== GCY1 Glycerol 2-dehydrogenase (NADP(+)) in Saccharomyces cerevisiae ==

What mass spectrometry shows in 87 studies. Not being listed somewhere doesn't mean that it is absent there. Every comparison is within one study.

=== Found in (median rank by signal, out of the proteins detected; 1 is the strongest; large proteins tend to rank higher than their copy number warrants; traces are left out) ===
  colonies	no. 420 of 2500 (1 study)
  meiotic cells	no. 510 of 2600 (1 study)
  cultured cells	no. 660 of 3000 (80 studies, middle half 370 to 1000)
  yeast bread (Triticum aestivum with Saccharomyces cerevisiae)	no. 750 of 1400 (1 study)

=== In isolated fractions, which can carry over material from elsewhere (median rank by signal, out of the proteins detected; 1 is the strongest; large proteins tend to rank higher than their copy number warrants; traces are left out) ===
  cultured cells, cytosol	no. 540 of 2600 (1 study)
  cultured cells, soluble fraction	no. 690 of 2700 (1 study)

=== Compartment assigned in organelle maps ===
  cytosol	yeast cells

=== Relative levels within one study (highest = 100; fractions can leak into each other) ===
  fractions of cultured cells: 30 kDa filter retentate 100, 50 kDa filter retentate 60, 100 kDa filter retentate 20
  fractions of cultured cells: cytosol 100, 3,000 g pellet 26, 12,000 g pellet 22, 1,000 g pellet 22, down to 78,000 g pellet 8

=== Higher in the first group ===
  tunicamycin (4 h) vs untreated [wild-type Saccharomyces cerevisiae cells grown in SCD medium]: 6.3-fold (n=4)
  rpn4 deletion vs wild type, both untreated [wild-type Saccharomyces cerevisiae cells grown in SCD medium]: 3.9-fold (n=4)
  tunicamycin (4 h) vs untreated, in rpn4 deletion cells [wild-type Saccharomyces cerevisiae cells grown in SCD medium]: 2.6-fold (n=4)
  42 °C for 30 min vs 25 °C [Saccharomyces cerevisiae cultures (total lysate)]: 3.6-fold (n=3)
  37 °C for 30 min vs 25 °C [soluble fraction of Saccharomyces cerevisiae cultures]: 5.7-fold (n=6)
  42 °C for 30 min vs 25 °C [soluble fraction of Saccharomyces cerevisiae cultures]: 2.4-fold (n=6)
  37 °C for 30 min then recovery at 25 °C vs 25 °C [soluble fraction of Saccharomyces cerevisiae cultures]: 12-fold (n=3)
  42 °C for 30 min then recovery at 25 °C vs 25 °C [soluble fraction of Saccharomyces cerevisiae cultures]: 3.9-fold (n=3)
  ups1Δ vs wild type [Saccharomyces cerevisiae cells grown in synthetic complete glucose medium]: 1.7-fold (n=4)
  42 °C for 60 min vs 25 °C, wild type [Saccharomyces cerevisiae cells]: 2.3-fold (n=3)
  37 °C for 60 min vs 25 °C, wild type [Saccharomyces cerevisiae cells]: 6.6-fold (n=2)
  42 °C for 60 min vs 25 °C, Hsf1-depleted Msn2/4-deleted cells [Saccharomyces cerevisiae cells]: quantified only in Mutant pellet 42C (n=3)
  42 °C for 30 min vs 25 °C, control strain [Saccharomyces cerevisiae anchor-away strain cells]: 3.2-fold (n=3)
  heat stress (39 C) vs unstressed [formaldehyde cross-linked total lysate (low-speed clarified) of Saccharomyces cerevisiae cells expressing Myc-tagged Tpk3]: 3.7-fold (n=3)
  heat stress (39 C) vs unstressed, supernatant fraction [high-speed sedimentation fractions of cross-linked lysate of Saccharomyces cerevisiae cells expressing Myc-tagged Tpk3]: 3.2-fold (n=3)
  2 h glycerol at 37°C vs glucose, wild type [Saccharomyces cerevisiae BY4741 cells]: 7.3-fold (n=4)
  desiccated and rehydrated soluble fraction vs total lysate [clarified lysate of Saccharomyces cerevisiae BY4742 cells from log-phase culture]: 2.1-fold (n=3)
  8 mM DTT (2 h) vs untreated [whole-cell homogenate of Saccharomyces cerevisiae (strain SSY122) cells grown in SCD medium]: 2.1-fold (n=3)
  2 ug/ml tunicamycin (3 h) vs untreated [whole-cell homogenate of Saccharomyces cerevisiae (strain SSY122) cells grown in SCD medium]: 2.2-fold (n=3)
  ethanol vs glucose as carbon source, wild type [Saccharomyces cerevisiae cells]: 2.6-fold (n=4)
  prior heat shock vs no heat shock, 1 h glucose starvation [haploid Saccharomyces cerevisiae cells grown in SCD medium]: 3.6-fold (n=4)
  prior heat shock vs no heat shock, 20 h glucose starvation [haploid Saccharomyces cerevisiae cells grown in SCD medium]: 2.6-fold (n=4)
  prior heat shock vs no heat shock, 1 h glucose starvation with antimycin A [haploid Saccharomyces cerevisiae cells grown in SCD medium]: 2.5-fold (n=4)
  prior heat shock vs no heat shock, 20 h glucose starvation with antimycin A [haploid Saccharomyces cerevisiae cells grown in SCD medium]: 2.1-fold (n=4)

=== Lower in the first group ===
  whi2 deletion vs wild type [Saccharomyces cerevisiae P1 strain colonies grown 4 days on GMA medium]: 1.8-fold (n=3)
  psr1 psr2 double deletion vs wild type [Saccharomyces cerevisiae P1 strain colonies grown 4 days on GMA medium]: 2.1-fold (n=3)
  Hsf1 depletion with Msn2/Msn4 deletion vs wild type, at 42 °C for 60 min [Saccharomyces cerevisiae cells]: 2.1-fold (n=3)
  Hsf1 depletion with Msn2/Msn4 deletion vs wild type, at 37 °C for 60 min [Saccharomyces cerevisiae cells]: 5.8-fold (n=2)
  Hsf1 depletion with Msn2/Msn4 deletion vs control strain, at 42 °C for 30 min [Saccharomyces cerevisiae anchor-away strain cells]: quantified only in Control 42C (n=3)
  2 h recovery vs YPE growth, wild type [Saccharomyces cerevisiae cells]: 1.7-fold (n=3)
  pho81 deletion vs wild type, both under phosphate starvation [Saccharomyces cerevisiae W303-derived yeast cells]: 1.9-fold (n=3)
  atg13 pho81 double deletion vs wild type, both under phosphate starvation [Saccharomyces cerevisiae W303-derived yeast cells]: 1.8-fold (n=3)
  oleate vs glucose as carbon source [whole cells of Saccharomyces cerevisiae strain BY4741]: 2-fold (n=4)
  glucose starvation in SC medium for 1 h vs exponential growth in glucose medium [haploid Saccharomyces cerevisiae cells grown in SCD medium]: 2.2-fold (n=4)